BTLA-associated proteins in mouse CD4+ effector T cells 15 minutes after pervanadate

Mouse CD4+ effector T cells expressing Twin-Strep-tagged endogenous BTLA were treated with pervanadate for 15 minutes. Pervanadate is a tyrosine phosphatase inhibitor that causes broad tyrosine phosphorylation. BTLA complexes were isolated on Strep-Tactin and compared with the same purification from wild-type cells carrying untagged BTLA.

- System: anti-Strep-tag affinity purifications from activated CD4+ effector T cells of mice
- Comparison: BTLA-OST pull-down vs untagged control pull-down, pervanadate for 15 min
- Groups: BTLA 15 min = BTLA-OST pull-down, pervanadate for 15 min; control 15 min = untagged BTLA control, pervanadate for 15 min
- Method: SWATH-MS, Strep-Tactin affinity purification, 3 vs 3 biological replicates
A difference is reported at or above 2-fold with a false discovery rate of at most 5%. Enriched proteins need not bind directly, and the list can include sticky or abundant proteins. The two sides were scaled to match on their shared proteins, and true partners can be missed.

Of 281 proteins compared, 3 were enriched.

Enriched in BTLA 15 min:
- Btla – B- and T-lymphocyte attenuator — 130×, 3/3 agree

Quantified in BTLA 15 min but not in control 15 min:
- Kpnb1 – Importin subunit beta-1 — 3/3 replicates
- Gcn1 – Stalled ribosome sensor GCN1 — 3/3 replicates

At this late time point, BTLA itself, importin beta-1 and the large ribosome-associated protein GCN1 pass as enriched over the untagged control. Neither of the latter two has a known link to BTLA signalling, so they may reflect nonspecific binding.